**Scg5, Neuroendocrine protein 7B2 in Rattus norvegicus [P27682]**

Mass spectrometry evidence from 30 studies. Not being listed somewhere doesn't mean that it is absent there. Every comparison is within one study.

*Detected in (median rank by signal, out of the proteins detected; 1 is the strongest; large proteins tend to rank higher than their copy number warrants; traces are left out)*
• amygdala  no. 8 of 76 (1 study)
• hypothalamus  no. 9 of 77 (1 study)
• dorsal striatum  no. 10 of 66 (1 study)
• prefrontal cortex  no. 10 of 64 (1 study)
• neurointermediate lobe of pituitary  no. 560 of 7400 (2 studies, 190 to 930)
• PC12 cells  no. 780 of 3600 (1 study)
• nucleus accumbens  no. 1000 of 4600 (3 studies, 10 to 4100)
• INS-1 cells  no. 1100 of 4600 (1 study)
• visual cortex  no. 920 of 1900 (1 study)
• medial prefrontal cortex  no. 1500 of 4500 (1 study)
• hippocampus  no. 1500 of 4600 (8 studies, middle half 1300 to 2200)
• frontal cortex  no. 1700 of 4800 (1 study)
• brain  no. 1500 of 3300 (5 studies, 1100 to 1800)
• medial amygdala  no. 1800 of 4500 (1 study)
• INS-1 832/13 cells  no. 1500 of 3200 (1 study)
• spinal cord  no. 1800 of 3900 (4 studies, 19 to 4700)
• cerebral cortex  no. 2000 of 3900 (1 study)
• neocortex  no. 1900 of 3300 (1 study)
• INS-1E cells  no. 4300 of 10000 (1 study)
• cerebellar white matter  no. 3000 of 4900 (1 study)
• cerebellum molecular layer  no. 3100 of 5100 (1 study)

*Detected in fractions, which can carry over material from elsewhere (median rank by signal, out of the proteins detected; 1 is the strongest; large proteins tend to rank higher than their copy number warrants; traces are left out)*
• INS-1E cells, membranes  no. 1200 of 9300 (1 study)

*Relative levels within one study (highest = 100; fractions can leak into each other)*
• fractions of INS-1E cells: membranes 100, nucleus 25, whole 16, cytoplasm 4

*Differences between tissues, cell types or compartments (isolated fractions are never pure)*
• Rattus norvegicus; brain vs liver: quantified only in brain (n=3)
• Rattus norvegicus INS-1E cells; cytoplasm vs total lysate: 5.4× lower (n=3)
• Rattus norvegicus INS-1E cells; membrane fraction vs total lysate: 5× higher (n=3)